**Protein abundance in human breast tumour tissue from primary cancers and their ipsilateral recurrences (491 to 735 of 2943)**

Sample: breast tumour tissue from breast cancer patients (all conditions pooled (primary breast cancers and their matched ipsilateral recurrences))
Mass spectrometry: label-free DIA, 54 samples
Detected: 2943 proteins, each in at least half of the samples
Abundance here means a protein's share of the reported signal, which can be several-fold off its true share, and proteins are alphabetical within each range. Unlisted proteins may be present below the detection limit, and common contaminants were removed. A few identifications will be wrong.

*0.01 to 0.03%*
ABHD14B – Putative protein-lysine deacylase ABHD14B
ACADM – Medium-chain specific acyl-CoA dehydrogenase, mitochondrial
ADAR – Double-stranded RNA-specific adenosine deaminase
ADH1B – All-trans-retinol dehydrogenase [NAD(+)] ADH1B
ADSS2 – Adenylosuccinate synthetase isozyme 2
AFM – Afamin
AGL – Glycogen debranching enzyme
AGR2 – Anterior gradient protein 2 homolog
AGT – Angiotensinogen
AKR1B1 – Aldo-keto reductase family 1 member B1
ALDH18A1 – Delta-1-pyrroline-5-carboxylate synthase
ALDH1A1 – Aldehyde dehydrogenase 1A1
ALDH1B1 – Aldehyde dehydrogenase X, mitochondrial
ALYREF – THO complex subunit 4
ANXA7 – Annexin A7
AP2A1 – AP-2 complex subunit alpha-1
APEX1 – DNA repair nuclease/redox regulator APEX1
APOC3 – Apolipoprotein C-III
ARF4 – ADP-ribosylation factor 4
ARPC3 – Actin-related protein 2/3 complex subunit 3
ASPH – Aspartyl/asparaginyl beta-hydroxylase
ATP1A1 – Sodium/potassium-transporting ATPase subunit alpha-1
ATP5MF – ATP synthase F(0) complex subunit f, mitochondrial
ATP6V1B2 – V-type proton ATPase subunit B, brain isoform
BUB3 – Mitotic checkpoint protein BUB3
C9 – Complement component C9
CA2 – Carbonic anhydrase 2
CAD – Multifunctional protein CAD
CCAR2 – Cell cycle and apoptosis regulator protein 2
CCT6A – T-complex protein 1 subunit zeta
CD44 – CD44 antigen
CDC37 – Hsp90 co-chaperone Cdc37
CDH1 – Cadherin-1
CFH – Complement factor H
CMPK1 – UMP-CMP kinase
CNN1 – Calponin-1
CNN2 – Calponin-2
CNN3 – Calponin-3
COL18A1 – Collagen alpha-1(XVIII) chain
COL4A2 – Collagen alpha-2(IV) chain
COL5A2 – Collagen alpha-2(V) chain
COLGALT1 – Procollagen galactosyltransferase 1
CORO1A – Coronin-1A
CORO1C – Coronin-1C
COX4I1 – Cytochrome c oxidase subunit 4 isoform 1, mitochondrial
COX5B – Cytochrome c oxidase subunit 5B, mitochondrial
CPNE3 – Copine-3
CRABP2 – Cellular retinoic acid-binding protein 2
CRYZ – Quinone oxidoreductase
CSE1L – Exportin-2
CTTN – Src substrate cortactin
CUTA – Protein CutA
CYB5R1 – NADH-cytochrome b5 reductase 1
CYC1 – Cytochrome c1, heme protein, mitochondrial
CYFIP1 – Cytoplasmic FMR1-interacting protein 1
DAD1 – Dolichyl-diphosphooligosaccharide--protein glycosyltransferase subunit DAD1
DBNL – Drebrin-like protein
DCTN2 – Dynactin subunit 2
DCXR – L-xylulose reductase
DDB1 – DNA damage-binding protein 1
DDX5 – Probable ATP-dependent RNA helicase DDX5
DDX6 – Probable ATP-dependent RNA helicase DDX6
DHX15 – ATP-dependent RNA helicase DHX15
DIABLO – Diablo IAP-binding mitochondrial protein
DLD – Dihydrolipoyl dehydrogenase, mitochondrial
DNM1L – Dynamin-1-like protein
DPP3 – Dipeptidyl peptidase 3
DSTN – Destrin
EFTUD2 – 116 kDa U5 small nuclear ribonucleoprotein component
EHD4 – EH domain-containing protein 4
EIF3A – Eukaryotic translation initiation factor 3 subunit A
EIF3E – Eukaryotic translation initiation factor 3 subunit E
EIF3F – Eukaryotic translation initiation factor 3 subunit F
EIF3L – Eukaryotic translation initiation factor 3 subunit L
EIF4A2 – Eukaryotic initiation factor 4A-II
EIF4G1 – Eukaryotic translation initiation factor 4 gamma 1
EIF6 – Eukaryotic translation initiation factor 6
ETF1 – Eukaryotic peptide chain release factor subunit 1
ETFA – Electron transfer flavoprotein subunit alpha, mitochondrial
F2 – Prothrombin
FABP4 – Fatty acid-binding protein, adipocyte
FABP5 – Fatty acid-binding protein 5
FBLN2 – Fibulin-2
FBN1 – Fibrillin-1
FMOD – Fibromodulin
GALK1 – Galactokinase
GARS1 – Glycine--tRNA ligase
GART – Trifunctional purine biosynthetic protein adenosine-3
GDI1 – Rab GDP dissociation inhibitor alpha
GNAI2 – Guanine nucleotide-binding protein G(i) subunit alpha-2
GNAI3 – Guanine nucleotide-binding protein G(i) subunit alpha-3
GOT1 – Aspartate aminotransferase, cytoplasmic
GPX3 – Glutathione peroxidase 3
GSS – Glutathione synthetase
GTF2I – General transcription factor II-I
H1-0 – Histone H1.0
H1-10 – Histone H1.10
HEBP1 – Heme-binding protein 1
HEBP2 – Heme-binding protein 2
HID1 – Protein HID1
HNRNPF – Heterogeneous nuclear ribonucleoprotein F
HNRNPH3 – Heterogeneous nuclear ribonucleoprotein H3
HNRNPUL1 – Heterogeneous nuclear ribonucleoprotein U-like protein 1
HPRT1 – Hypoxanthine-guanine phosphoribosyltransferase
HSPH1 – Heat shock protein 105 kDa
IARS2 – Isoleucine--tRNA ligase, mitochondrial
IDH3A – Isocitrate dehydrogenase [NAD] subunit alpha, mitochondrial
IGHA2 – Immunoglobulin heavy constant alpha 2
IGHG3 – Immunoglobulin heavy constant gamma 3
IQGAP2 – Ras GTPase-activating-like protein IQGAP2
ISLR – Immunoglobulin superfamily containing leucine-rich repeat protein
JPT2 – Jupiter microtubule associated homolog 2
JUP – Junction plakoglobin
KPNB1 – Importin subunit beta-1
LAMB1 – Laminin subunit beta-1
LAMB2 – Laminin subunit beta-2
LAMP1 – Lysosome-associated membrane glycoprotein 1
LAMP2 – Lysosome-associated membrane glycoprotein 2
LARS1 – Leucine--tRNA ligase, cytoplasmic
LRG1 – Leucine-rich alpha-2-glycoprotein
LSM3 – U6 snRNA-associated Sm-like protein LSm3
LTA4H – Leukotriene A-4 hydrolase
MAOB – Amine oxidase [flavin-containing] B
MAT2A – S-adenosylmethionine synthase isoform type-2
MOGS – Mannosyl-oligosaccharide glucosidase
MTCH2 – Mitochondrial carrier homolog 2
MX1 – Interferon-induced GTP-binding protein Mx1
MXRA5 – Matrix-remodeling-associated protein 5
MYH14 – Myosin-14
MYL9 – Myosin regulatory light polypeptide 9
NAMPT – Nicotinamide phosphoribosyltransferase
NANS – N-acetylneuraminate-9-phosphate synthase
NAPA – Alpha-soluble NSF attachment protein
NARS1 – Asparagine--tRNA ligase, cytoplasmic
NDUFS2 – NADH dehydrogenase [ubiquinone] iron-sulfur protein 2, mitochondrial
NDUFS3 – NADH dehydrogenase [ubiquinone] iron-sulfur protein 3, mitochondrial
NID2 – Nidogen-2
NIPSNAP2 – Protein NipSnap homolog 2
NIT2 – Omega-amidase NIT2
NOP56 – Nucleolar protein 56
NUCB1 – Nucleobindin-1
NUDT21 – Cleavage and polyadenylation specificity factor subunit 5
NUMA1 – Nuclear mitotic apparatus protein 1
OAT – Ornithine aminotransferase, mitochondrial
ORM1 – Alpha-1-acid glycoprotein 1
OTUB1 – Ubiquitin thioesterase OTUB1
PA2G4 – Proliferation-associated protein 2G4
PAFAH1B3 – Platelet-activating factor acetylhydrolase IB subunit alpha1
PAICS – Bifunctional phosphoribosylaminoimidazole carboxylase/phosphoribosylaminoimidazole succinocarboxamide synthetase
PCK2 – Phosphoenolpyruvate carboxykinase [GTP], mitochondrial
PCMT1 – Protein-L-isoaspartate(D-aspartate) O-methyltransferase
PCOLCE – Procollagen C-endopeptidase enhancer 1
PCYOX1 – Prenylcysteine oxidase 1
PDCD4 – Programmed cell death protein 4
PDCD6 – Programmed cell death protein 6
PDHA1 – Pyruvate dehydrogenase E1 component subunit alpha, somatic form, mitochondrial
PDLIM1 – PDZ and LIM domain protein 1
PDLIM5 – PDZ and LIM domain protein 5
PEPD – Xaa-Pro dipeptidase
PGRMC1 – Membrane-associated progesterone receptor component 1
PLS3 – Plastin-3
PML – Protein PML
PNP – Purine nucleoside phosphorylase
PPA1 – Inorganic pyrophosphatase
PREP – Prolyl endopeptidase
PRPF8 – Pre-mRNA-processing-splicing factor 8
PSMA3 – Proteasome subunit alpha type-3
PSMA5 – Proteasome subunit alpha type-5
PSMB3 – Proteasome subunit beta type-3
PSMC1 – 26S proteasome regulatory subunit 4
PSMC3 – 26S proteasome regulatory subunit 6A
PSMC5 – 26S proteasome regulatory subunit 8
PSMC6 – 26S proteasome regulatory subunit 10B
PSMD11 – 26S proteasome non-ATPase regulatory subunit 11
PSMD2 – 26S proteasome non-ATPase regulatory subunit 2
PSMD3 – 26S proteasome non-ATPase regulatory subunit 3
PSMD5 – 26S proteasome non-ATPase regulatory subunit 5
PTPA – Serine/threonine-protein phosphatase 2A activator
PUF60 – Poly(U)-binding-splicing factor PUF60
PYCARD – Apoptosis-associated speck-like protein containing a CARD
PYGL – Glycogen phosphorylase, liver form
RAB14 – Ras-related protein Rab-14
RAB2A – Ras-related protein Rab-2A
RALY – RNA-binding protein Raly
RCC1 – Regulator of chromosome condensation
RPL19 – Large ribosomal subunit protein eL19
RPL23 – Large ribosomal subunit protein uL14
RPL31 – Large ribosomal subunit protein eL31
RPL34 – Large ribosomal subunit protein eL34
RPL35 – Large ribosomal subunit protein uL29
RPL36 – Large ribosomal subunit protein eL36
RPS20 – Small ribosomal subunit protein uS10
RPS4X – Small ribosomal subunit protein eS4, X isoform
RPS8 – Small ribosomal subunit protein eS8
RSU1 – Ras suppressor protein 1
RTCB – RNA-splicing ligase RtcB homolog
RTN4 – Reticulon-4
RUVBL2 – RuvB-like 2
S100A9 – Protein S100-A9
SCP2 – Sterol carrier protein 2
SDHA – Succinate dehydrogenase [ubiquinone] flavoprotein subunit, mitochondrial
SDHB – Succinate dehydrogenase [ubiquinone] iron-sulfur subunit, mitochondrial
SEC23B – Protein transport protein Sec23B
SEC24C – Protein transport protein Sec24C
SEPTIN7 – Septin-7
SERPINB9 – Serpin B9
SERPIND1 – Heparin cofactor 2
SHMT2 – Serine hydroxymethyltransferase, mitochondrial
SKP1 – S-phase kinase-associated protein 1
SLC25A24 – Mitochondrial adenyl nucleotide antiporter SLC25A24
SNRNP200 – U5 small nuclear ribonucleoprotein 200 kDa helicase
SNRPA1 – U2 small nuclear ribonucleoprotein A'
SNRPD2 – Small nuclear ribonucleoprotein Sm D2
SNX1 – Sorting nexin-1
SNX2 – Sorting nexin-2
SOD3 – Extracellular superoxide dismutase [Cu-Zn]
SRSF11 – Serine/arginine-rich splicing factor 11
STAT3 – Signal transducer and activator of transcription 3
SUB1 – Activated RNA polymerase II transcriptional coactivator p15
SYPL1 – Synaptophysin-like protein 1
TARDBP – TAR DNA-binding protein 43
TGM2 – Protein-glutamine gamma-glutamyltransferase 2
TKFC – Triokinase/FMN cyclase
TMEM43 – Transmembrane protein 43
TNKS1BP1 – 182 kDa tankyrase-1-binding protein
TNS1 – Tensin-1
TNXB – Tenascin-X
TOR1AIP1 – Torsin-1A-interacting protein 1
TPD52 – Tumor protein D52
TPM4 – Tropomyosin alpha-4 chain
TRAP1 – Heat shock protein 75 kDa, mitochondrial
TUBB3 – Tubulin beta-3 chain
TUBB6 – Tubulin beta-6 chain
TWF2 – Twinfilin-2
UBE2L6 – Ubiquitin/ISG15-conjugating enzyme E2 L6
UBE2N – Ubiquitin-conjugating enzyme E2 N
UFL1 – E3 UFM1-protein ligase 1
UGGT1 – UDP-glucose:glycoprotein glucosyltransferase 1
UPF1 – Regulator of nonsense transcripts 1
USO1 – General vesicular transport factor p115
VARS1 – Valine--tRNA ligase
VASP – Vasodilator-stimulated phosphoprotein
VPS26A – Vacuolar protein sorting-associated protein 26A
YARS1 – Tyrosine--tRNA ligase, cytoplasmic
YBX1 – Y-box-binding protein 1